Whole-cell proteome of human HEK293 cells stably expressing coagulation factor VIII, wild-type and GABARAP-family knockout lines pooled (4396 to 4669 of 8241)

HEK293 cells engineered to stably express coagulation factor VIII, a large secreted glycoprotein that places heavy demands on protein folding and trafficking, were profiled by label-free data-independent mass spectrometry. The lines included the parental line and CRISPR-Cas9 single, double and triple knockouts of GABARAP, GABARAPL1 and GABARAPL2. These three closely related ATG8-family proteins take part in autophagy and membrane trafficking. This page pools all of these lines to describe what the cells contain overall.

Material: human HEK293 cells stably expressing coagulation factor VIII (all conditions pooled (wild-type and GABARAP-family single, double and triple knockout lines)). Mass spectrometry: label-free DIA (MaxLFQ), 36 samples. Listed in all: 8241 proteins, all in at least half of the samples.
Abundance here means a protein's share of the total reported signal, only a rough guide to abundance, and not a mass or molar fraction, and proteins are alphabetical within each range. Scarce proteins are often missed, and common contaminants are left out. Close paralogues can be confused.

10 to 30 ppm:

| gene | accession | protein name |
| --- | --- | --- |
| AAK1 | Q2M2I8 | AP2-associated protein kinase 1 |
| ABHD11 | Q8NFV4 | sn-1-specific diacylglycerol lipase ABHD11 |
| ABL2 | P42684 | Tyrosine-protein kinase ABL2 |
| ABT1 | Q9ULW3 | Activator of basal transcription 1 |
| ACAP2 | Q15057 | Arf-GAP with coiled-coil, ANK repeat and PH domain-containing protein 2 |
| ACBD5 | Q5T8D3 | Acyl-CoA-binding domain-containing protein 5 |
| ACBD6 | Q9BR61 | Acyl-CoA-binding domain-containing protein 6 |
| ACSF3 | Q4G176 | Malonate--CoA ligase ACSF3, mitochondrial |
| AGPAT5 | Q9NUQ2 | 1-acyl-sn-glycerol-3-phosphate acyltransferase epsilon |
| AIF1L | Q9BQI0 | Allograft inflammatory factor 1-like |
| AKT2 | P31751 | RAC-beta serine/threonine-protein kinase |
| ALKBH2 | Q6NS38 | DNA oxidative demethylase ALKBH2 |
| ANAPC10 | Q9UM13 | Anaphase-promoting complex subunit 10 |
| ANAPC16 | Q96DE5 | Anaphase-promoting complex subunit 16 |
| AP1S1 | P61966 | AP-1 complex subunit sigma-1A |
| APBB1 | O00213 | Amyloid beta precursor protein binding family B member 1 |
| ARHGEF10 | O15013 | Rho guanine nucleotide exchange factor 10 |
| ARHGEF11 | O15085 | Rho guanine nucleotide exchange factor 11 |
| ARL6 | Q9H0F7 | ADP-ribosylation factor-like protein 6 |
| ASDURF | L0R819 | ASNSD1 upstream open reading frame protein |
| ATAD2 | Q6PL18 | ATPase family AAA domain-containing protein 2 |
| ATG2A | Q2TAZ0 | Autophagy-related protein 2 homolog A |
| ATG2B | Q96BY7 | Autophagy-related protein 2 homolog B |
| ATG5 | Q9H1Y0 | Autophagy protein 5 |
| ATP11C | Q8NB49 | Phospholipid-transporting ATPase IG |
| ATP6V0A2 | Q9Y487 | V-type proton ATPase 116 kDa subunit a 2 |
| ATRAID | Q6UW56 | All-trans retinoic acid-induced differentiation factor |
| ATXN3 | P54252 | Ataxin-3 |
| BAP1 | Q92560 | Ubiquitin carboxyl-terminal hydrolase BAP1 |
| BAZ1A | Q9NRL2 | Bromodomain adjacent to zinc finger domain protein 1A |
| BCL10 | O95999 | B-cell lymphoma/leukemia 10 |
| BLOC1S2 | Q6QNY1 | Biogenesis of lysosome-related organelles complex 1 subunit 2 |
| BOD1 | Q96IK1 | Biorientation of chromosomes in cell division protein 1 |
| BRIP1 | Q9BX63 | Fanconi anemia group J protein |
| BUB1 | O43683 | Mitotic checkpoint serine/threonine-protein kinase BUB1 |
| C5orf22 | Q49AR2 | UPF0489 protein C5orf22 |
| CAMLG | P49069 | Guided entry of tail-anchored proteins factor CAMLG |
| CAMSAP1 | Q5T5Y3 | Calmodulin-regulated spectrin-associated protein 1 |
| CANT1 | Q8WVQ1 | Soluble calcium-activated nucleotidase 1 |
| CASP6 | P55212 | Caspase-6 |
| CASP8 | Q14790 | Caspase-8 |
| CBX1 | P83916 | Chromobox protein homolog 1 |
| CBX6 | O95503 | Chromobox protein homolog 6 |
| CCDC117 | Q8IWD4 | Coiled-coil domain-containing protein 117 |
| CD109 | Q6YHK3 | CD109 antigen |
| CDC20 | Q12834 | Cell division cycle protein 20 homolog |
| CENPB | P07199 | Major centromere autoantigen B |
| CENPV | Q7Z7K6 | Centromere protein V |
| CEP97 | Q8IW35 | Centrosomal protein of 97 kDa |
| CHD7 | Q9P2D1 | Chromodomain-helicase-DNA-binding protein 7 |
| CHEK1 | O14757 | Serine/threonine-protein kinase Chk1 |
| CHML | P26374 | Rab proteins geranylgeranyltransferase component A 2 |
| CHMP7 | Q8WUX9 | Charged multivesicular body protein 7 |
| CHTF18 | Q8WVB6 | Chromosome transmission fidelity protein 18 homolog |
| CIAO2B | Q9Y3D0 | Cytosolic iron-sulfur assembly component 2B |
| CIC | Q96RK0 | Protein capicua homolog |
| CLCN7 | P51798 | H(+)/Cl(-) exchange transporter 7 |
| CMTM4 | Q8IZR5 | CKLF-like MARVEL transmembrane domain-containing protein 4 |
| COG1 | Q8WTW3 | Conserved oligomeric Golgi complex subunit 1 |
| COG2 | Q14746 | Conserved oligomeric Golgi complex subunit 2 |
| COL4A2 | P08572 | Collagen alpha-2(IV) chain |
| COMMD6 | Q7Z4G1 | COMM domain-containing protein 6 |
| COQ3 | Q9NZJ6 | Ubiquinone biosynthesis O-methyltransferase, mitochondrial |
| COQ6 | Q9Y2Z9 | Ubiquinone biosynthesis monooxygenase COQ6, mitochondrial |
| COX7B | P24311 | Cytochrome c oxidase subunit 7B, mitochondrial |
| CTDP1 | Q9Y5B0 | RNA polymerase II subunit A C-terminal domain phosphatase |
| CTDSPL2 | Q05D32 | CTD small phosphatase-like protein 2 |
| CTNNB1 | P35222 | Catenin beta-1 |
| DCAF8 | Q5TAQ9 | DDB1- and CUL4-associated factor 8 |
| DCP1B | Q8IZD4 | mRNA-decapping enzyme 1B |
| DDA1 | Q9BW61 | DET1- and DDB1-associated protein 1 |
| DDX10 | Q13206 | Probable ATP-dependent RNA helicase DDX10 |
| DDX19B | Q9UMR2 | ATP-dependent RNA helicase DDX19B |
| DDX28 | Q9NUL7 | Probable ATP-dependent RNA helicase DDX28 |
| DGKE | P52429 | Diacylglycerol kinase epsilon |
| DHTKD1 | Q96HY7 | 2-oxoadipate dehydrogenase complex component E1 |
| DLG3 | Q92796 | Disks large homolog 3 |
| DNAJB6 | O75190 | DnaJ homolog subfamily B member 6 |
| DOP1A | Q5JWR5 | Protein DOP1A |
| DTNBP1 | Q96EV8 | Dysbindin |
| DVL3 | Q92997 | Segment polarity protein dishevelled homolog DVL-3 |
| EDRF1 | Q3B7T1 | Erythroid differentiation-related factor 1 |
| EEF1AKMT4 | P0DPD7 | EEF1A lysine methyltransferase 4 |
| EEFSEC | P57772 | Selenocysteine-specific elongation factor |
| EFHD1 | Q9BUP0 | EF-hand domain-containing protein D1 |
| EHMT2 | Q96KQ7 | Histone-lysine N-methyltransferase EHMT2 |
| ELMO2 | Q96JJ3 | Engulfment and cell motility protein 2 |
| ELP6 | Q0PNE2 | Elongator complex protein 6 |
| EPHA3 | P29320 | Ephrin type-A receptor 3 |
| ERCC4 | Q92889 | DNA repair endonuclease XPF |
| ERCC6L | Q2NKX8 | DNA excision repair protein ERCC-6-like |
| ERGIC2 | Q96RQ1 | Endoplasmic reticulum-Golgi intermediate compartment protein 2 |
| ESPL1 | Q14674 | Separin |
| EXOC6B | Q9Y2D4 | Exocyst complex component 6B |
| F11R | Q9Y624 | Junctional adhesion molecule A |
| FAM8A1 | Q9UBU6 | Protein FAM8A1 |
| FHIT | P49789 | Bis(5'-adenosyl)-triphosphatase |
| FN3KRP | Q9HA64 | Ketosamine-3-kinase |
| FNBP1 | Q96RU3 | Formin-binding protein 1 |
| FRA10AC1 | Q70Z53 | Protein FRA10AC1 |
| FRYL | O94915 | Protein furry homolog-like |
| FUCA1 | P04066 | Tissue alpha-L-fucosidase |
| GEMIN8 | Q9NWZ8 | Gem-associated protein 8 |
| GGT7 | Q9UJ14 | Glutathione hydrolase 7 |
| GNB1L | Q9BYB4 | Guanine nucleotide-binding protein subunit beta-like protein 1 |
| GNE | Q9Y223 | Bifunctional UDP-N-acetylglucosamine 2-epimerase/N-acetylmannosamine kinase |
| GNG4 | P50150 | Guanine nucleotide-binding protein G(I)/G(S)/G(O) subunit gamma-4 |
| GNPDA2 | Q8TDQ7 | Glucosamine-6-phosphate deaminase 2 |
| GOLM1 | Q8NBJ4 | Golgi membrane protein 1 |
| GRPEL2 | Q8TAA5 | GrpE protein homolog 2, mitochondrial |
| GTF2A1 | P52655 | Transcription initiation factor IIA subunit 1 |
| GUSB | P08236 | Beta-glucuronidase |
| HAUS8 | Q9BT25 | HAUS augmin-like complex subunit 8 |
| HMMR | O75330 | Hyaluronan mediated motility receptor |
| IGF1R | P08069 | Insulin-like growth factor 1 receptor |
| IMP4 | Q96G21 | U3 small nucleolar ribonucleoprotein protein IMP4 |
| INPP5K | Q9BT40 | Inositol polyphosphate 5-phosphatase K |
| ITSN1 | Q15811 | Intersectin-1 |
| JPH1 | Q9HDC5 | Junctophilin-1 |
| KATNB1 | Q9BVA0 | Katanin p80 WD40 repeat-containing subunit B1 |
| KCT2 | Q8NC54 | Keratinocyte-associated transmembrane protein 2 |
| KIAA1217 | Q5T5P2 | Sickle tail protein homolog |
| KIF13B | Q9NQT8 | Kinesin-like protein KIF13B |
| KLHDC4 | Q8TBB5 | Kelch domain-containing protein 4 |
| KMT2A | Q03164 | Histone-lysine N-methyltransferase 2A |
| KNSTRN | Q9Y448 | Small kinetochore-associated protein |
| KXD1 | Q9BQD3 | KxDL motif-containing protein 1 |
| L1RE1 | Q9UN81 | LINE-1 retrotransposable element ORF1 protein |
| L2HGDH | Q9H9P8 | L-2-hydroxyglutarate dehydrogenase, mitochondrial |
| L3MBTL2 | Q969R5 | Lethal(3)malignant brain tumor-like protein 2 |
| LDB1 | Q86U70 | LIM domain-binding protein 1 |
| LHPP | Q9H008 | Phospholysine phosphohistidine inorganic pyrophosphate phosphatase |
| LMBRD1 | Q9NUN5 | Lysosomal cobalamin transport escort protein LMBD1 |
| LPCAT3 | Q6P1A2 | Lysophospholipid acyltransferase 5 |
| MAGED1 | Q9Y5V3 | Melanoma-associated antigen D1 |
| MAOA | P21397 | Amine oxidase [flavin-containing] A |
| MAP3K7 | O43318 | Mitogen-activated protein kinase kinase kinase 7 |
| MAP7 | Q14244 | Ensconsin |
| MARCHF5 | Q9NX47 | E3 ubiquitin-protein ligase MARCHF5 |
| MARCHF6 | O60337 | E3 ubiquitin-protein ligase MARCHF6 |
| MBD2 | Q9UBB5 | Methyl-CpG-binding domain protein 2 |
| MED12 | Q93074 | Mediator of RNA polymerase II transcription subunit 12 |
| MED20 | Q9H944 | Mediator of RNA polymerase II transcription subunit 20 |
| MED31 | Q9Y3C7 | Mediator of RNA polymerase II transcription subunit 31 |
| MED4 | Q9NPJ6 | Mediator of RNA polymerase II transcription subunit 4 |
| MEX3A | A1L020 | RNA-binding protein MEX3A |
| MFN1 | Q8IWA4 | Mitofusin-1 |
| MFSD10 | Q14728 | Major facilitator superfamily domain-containing protein 10 |
| MIA2 | Q96PC5 | Melanoma inhibitory activity protein 2 |
| MICU2 | Q8IYU8 | Calcium uptake protein 2, mitochondrial |
| MITD1 | Q8WV92 | MIT domain-containing protein 1 |
| MKLN1 | Q9UL63 | Muskelin |
| MKRN2 | Q9H000 | E3 ubiquitin-protein ligase makorin-2 |
| MMACHC | Q9Y4U1 | Cyanocobalamin reductase / alkylcobalamin dealkylase |
| MMS22L | Q6ZRQ5 | Protein MMS22-like |
| MNAT1 | P51948 | CDK-activating kinase assembly factor MAT1 |
| MOSPD2 | Q8NHP6 | Motile sperm domain-containing protein 2 |
| MPHOSPH10 | O00566 | U3 small nucleolar ribonucleoprotein protein MPP10 |
| MTR | Q99707 | Methionine synthase |
| MTRR | Q9UBK8 | Methionine synthase reductase |
| MTX3 | Q5HYI7 | Metaxin-3 |
| MVB12B | Q9H7P6 | Multivesicular body subunit 12B |
| MYADM | Q96S97 | Myeloid-associated differentiation marker |
| MYO10 | Q9HD67 | Unconventional myosin-X |
| MYO5C | Q9NQX4 | Unconventional myosin-Vc |
| NAA30 | Q147X3 | N-alpha-acetyltransferase 30 |
| NAGLU | P54802 | Alpha-N-acetylglucosaminidase |
| NCAPG2 | Q86XI2 | Condensin-2 complex subunit G2 |
| NFKB2 | Q00653 | Nuclear factor NF-kappa-B p100 subunit |
| NFKBIB | Q15653 | NF-kappa-B inhibitor beta |
| NHEJ1 | Q9H9Q4 | Non-homologous end-joining factor 1 |
| NHERF2 | Q15599 | Na(+)/H(+) exchange regulatory cofactor NHE-RF2 |
| NOL4 | O94818 | Nucleolar protein 4 |
| NOMO2 | Q5JPE7 | BOS complex subunit NOMO2 |
| NPC2 | P61916 | NPC intracellular cholesterol transporter 2 |
| NQO2 | P16083 | Ribosyldihydronicotinamide dehydrogenase [quinone] |
| NR2C2 | P49116 | Nuclear receptor subfamily 2 group C member 2 |
| NRF1 | Q16656 | Nuclear respiratory factor 1 |
| NSRP1 | Q9H0G5 | Nuclear speckle splicing regulatory protein 1 |
| NUP42 | O15504 | Nucleoporin NUP42 |
| OARD1 | Q9Y530 | ADP-ribose glycohydrolase OARD1 |
| ORMDL3 | Q8N138 | ORM1-like protein 3 |
| OS9 | Q13438 | Protein OS-9 |
| PAN2 | Q504Q3 | PAN2-PAN3 deadenylation complex catalytic subunit PAN2 |
| PARL | Q9H300 | Presenilin-associated rhomboid-like protein, mitochondrial |
| PCF11 | O94913 | Pre-mRNA cleavage complex 2 protein Pcf11 |
| PDCL | Q13371 | Phosducin-like protein |
| PDF | Q9HBH1 | Peptide deformylase, mitochondrial |
| PEX10 | O60683 | Peroxisome biogenesis factor 10 |
| PHACTR4 | Q8IZ21 | Phosphatase and actin regulator 4 |
| PIP4P1 | Q86T03 | Type 1 phosphatidylinositol 4,5-bisphosphate 4-phosphatase |
| PLA2G4A | P47712 | Cytosolic phospholipase A2 |
| PNISR | Q8TF01 | Arginine/serine-rich protein PNISR |
| POLG2 | Q9UHN1 | DNA polymerase subunit gamma-2 |
| POLR2D | O15514 | DNA-directed RNA polymerase II subunit RPB4 |
| PON2 | Q15165 | Serum paraoxonase/arylesterase 2 |
| PPHLN1 | Q8NEY8 | Periphilin-1 |
| PPP2CB | P62714 | Serine/threonine-protein phosphatase 2A catalytic subunit beta isoform |
| PPP2R5E | Q16537 | Serine/threonine-protein phosphatase 2A 56 kDa regulatory subunit epsilon isoform |
| PTK2 | Q05397 | Focal adhesion kinase 1 |
| PTPN9 | P43378 | Tyrosine-protein phosphatase non-receptor type 9 |
| PTPRZ1 | P23471 | Receptor-type tyrosine-protein phosphatase zeta |
| PXMP4 | Q9Y6I8 | Peroxisomal membrane protein 4 |
| RAB6B | Q9NRW1 | Ras-related protein Rab-6B |
| RAPGEF6 | Q8TEU7 | Rap guanine nucleotide exchange factor 6 |
| RARS2 | Q5T160 | Probable arginine--tRNA ligase, mitochondrial |
| RBM19 | Q9Y4C8 | Probable RNA-binding protein 19 |
| RP2 | O75695 | Protein XRP2 |
| RPAP2 | Q8IXW5 | Putative RNA polymerase II subunit B1 CTD phosphatase RPAP2 |
| RPGRIP1L | Q68CZ1 | Protein fantom |
| RPP38 | P78345 | Ribonuclease P protein subunit p38 |
| RPS6KA5 | O75582 | Ribosomal protein S6 kinase alpha-5 |
| RRP7A | Q9Y3A4 | Ribosomal RNA-processing protein 7 homolog A |
| RRP8 | O43159 | Ribosomal RNA-processing protein 8 |
| RSL24D1 | Q9UHA3 | Probable ribosome biogenesis protein RLP24 |
| SBF2 | Q86WG5 | Myotubularin-related protein 13 |
| SEPHS2 | Q99611 | Selenide, water dikinase 2 |
| SEZ6L2 | Q6UXD5 | Seizure 6-like protein 2 |
| SIKE1 | Q9BRV8 | Suppressor of IKBKE 1 |
| SLC12A4 | Q9UP95 | Solute carrier family 12 member 4 |
| SLC25A19 | Q9HC21 | Mitochondrial thiamine pyrophosphate carrier |
| SLC2A1 | P11166 | Solute carrier family 2, facilitated glucose transporter member 1 |
| SLMAP | Q14BN4 | Sarcolemmal membrane-associated protein |
| SNIP1 | Q8TAD8 | Smad nuclear-interacting protein 1 |
| SNTA1 | Q13424 | Alpha-1-syntrophin |
| SPIN1 | Q9Y657 | Spindlin-1 |
| SPTBN2 | O15020 | Spectrin beta chain, non-erythrocytic 2 |
| ST7 | Q9NRC1 | Suppressor of tumorigenicity 7 protein |
| STIM2 | Q9P246 | Stromal interaction molecule 2 |
| STK38 | Q15208 | Serine/threonine-protein kinase 38 |
| STXBP2 | Q15833 | Syntaxin-binding protein 2 |
| SUSD5 | O60279 | Sushi domain-containing protein 5 |
| TAF7 | Q15545 | Transcription initiation factor TFIID subunit 7 |
| TAF8 | Q7Z7C8 | Transcription initiation factor TFIID subunit 8 |
| TAOK1 | Q7L7X3 | Serine/threonine-protein kinase TAO1 |
| TCEAL1 | Q15170 | Transcription elongation factor A protein-like 1 |
| TGFBRAP1 | Q8WUH2 | Transforming growth factor-beta receptor-associated protein 1 |
| TGM2 | P21980 | Protein-glutamine gamma-glutamyltransferase 2 |
| THAP12 | O43422 | 52 kDa repressor of the inhibitor of the protein kinase |
| TIMM10 | P62072 | Mitochondrial import inner membrane translocase subunit Tim10 |
| TMED1 | Q13445 | Transmembrane emp24 domain-containing protein 1 |
| TMEM160 | Q9NX00 | Transmembrane protein 160 |
| TMEM181 | Q9P2C4 | Transmembrane protein 181 |
| TMEM209 | Q96SK2 | Transmembrane protein 209 |
| TMEM263 | Q8WUH6 | Transmembrane protein 263 |
| TOP2B | Q02880 | DNA topoisomerase 2-beta |
| TOP3B | O95985 | DNA topoisomerase 3-beta-1 |
| TRIOBP | Q9H2D6 | TRIO and F-actin-binding protein |
| TRNAU1AP | Q9NX07 | tRNA selenocysteine 1-associated protein 1 |
| TSSC4 | Q9Y5U2 | U5 small nuclear ribonucleoprotein TSSC4 |
| TTC28 | Q96AY4 | Tetratricopeptide repeat protein 28 |
| TTC7B | Q86TV6 | Tetratricopeptide repeat protein 7B |
| TVP23C/TVP23B | Q96ET8 | Golgi apparatus membrane protein TVP23 homolog C |
| TXN2 | Q99757 | Thioredoxin, mitochondrial |
| UCK1 | Q9HA47 | Uridine-cytidine kinase 1 |
| UTP14A | Q9BVJ6 | U3 small nucleolar RNA-associated protein 14 homolog A |
| VLDLR | P98155 | Very low-density lipoprotein receptor |
| VMP1 | Q96GC9 | Vacuole membrane protein 1 |
| VPS37C | A5D8V6 | Vacuolar protein sorting-associated protein 37C |
| VTI1B | Q9UEU0 | Vesicle transport through interaction with t-SNAREs homolog 1B |
| WASH3P/WASH2P | C4AMC7 | Putative WAS protein family homolog 3 |
| WBP4 | O75554 | WW domain-binding protein 4 |
| WDR45 | Q9Y484 | WD repeat domain phosphoinositide-interacting protein 4 |
| WDR54 | Q9H977 | WD repeat-containing protein 54 |
| WDR59 | Q6PJI9 | GATOR2 complex protein WDR59 |
| WDTC1 | Q8N5D0 | WD and tetratricopeptide repeats protein 1 |
| WLS | Q5T9L3 | Protein wntless homolog |
| YIPF3 | Q9GZM5 | Protein YIPF3 |
| ZBTB33 | Q86T24 | Transcriptional regulator Kaiso |
| ZC3H7A | Q8IWR0 | Zinc finger CCCH domain-containing protein 7A |
| ZFP91 | Q96JP5 | E3 ubiquitin-protein ligase ZFP91 |
| ZMYND8 | Q9ULU4 | MYND-type zinc finger-containing chromatin reader ZMYND8 |
| ZNF451 | Q9Y4E5 | E3 SUMO-protein ligase ZNF451 |
| ZWILCH | Q9H900 | Protein zwilch homolog |